Labeo rohita AK3 (GTP:AMP phosphotransferase AK3, mitochondrial) [A0A498MXG2]

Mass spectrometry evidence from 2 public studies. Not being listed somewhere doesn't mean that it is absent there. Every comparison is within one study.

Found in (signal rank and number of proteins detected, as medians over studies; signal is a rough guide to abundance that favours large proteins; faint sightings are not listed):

kidney (Labeo rohita with Edwardsiella tarda) — rank 170 of 660 (1 study)
intestine — rank 440 of 2000 (1 study)
kidney — rank 360 of 820 (1 study)